SCP domain-containing protein (GLIPR2) in Cavia porcellus

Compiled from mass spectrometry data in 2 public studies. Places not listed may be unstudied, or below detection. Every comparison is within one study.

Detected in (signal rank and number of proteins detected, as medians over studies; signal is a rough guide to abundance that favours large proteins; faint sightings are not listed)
sclera  #2300 of 6100 (1 study)
choroid  #2400 of 6700 (1 study)

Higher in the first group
aortic constriction plus isoproterenol heart failure vs sham control — left ventricle free wall of guinea pig hearts — 1.4x (n=4)